# CHL1 Cell adhesion molecule L1 like in Sus scrofa

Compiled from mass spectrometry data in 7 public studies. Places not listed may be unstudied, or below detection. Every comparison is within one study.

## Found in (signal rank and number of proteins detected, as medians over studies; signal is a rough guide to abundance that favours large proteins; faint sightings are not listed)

• cerebrospinal fluid; no. 72 of 740 (1 study)
• blood plasma; no. 200 of 1000 (1 study)
• cerebral cortex; no. 790 of 4600 (1 study)
• caudate nucleus; no. 970 of 5100 (1 study)
• granulosa cells; no. 2200 of 3100 (1 study)
• pituitary gland; no. 3800 of 6400 (1 study)
• right atrium; no. 3500 of 5200 (1 study)
• pancreas; no. 4700 of 6900 (1 study)

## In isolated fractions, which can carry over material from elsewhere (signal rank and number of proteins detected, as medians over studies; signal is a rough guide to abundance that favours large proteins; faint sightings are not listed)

• blood plasma, depleted of abundant proteins; no. 200 of 1100 (1 study)

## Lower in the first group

• abdominal sepsis with early APRV vs sham laparotomy — blood plasma of female Yorkshire pigs depleted of abundant proteins, 36 h into the experiment — 3.2-fold (n=4)